LSH6 – Protein LIGHT-DEPENDENT SHORT HYPOCOTYLS 6, Arabidopsis thaliana [Q9LMK2]

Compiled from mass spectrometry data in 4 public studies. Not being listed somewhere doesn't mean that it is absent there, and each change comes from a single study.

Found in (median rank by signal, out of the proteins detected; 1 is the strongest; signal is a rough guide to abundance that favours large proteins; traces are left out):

root	no. 3300 of 7800 (2 studies, 1900 to 4800)
whole plant	no. 3700 of 8500 (2 studies, 3500 to 3800)

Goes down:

nitrogen starvation vs control with nitrogen, in atg5 knockout, in Arabidopsis thaliana plants: 2.2x (n=4)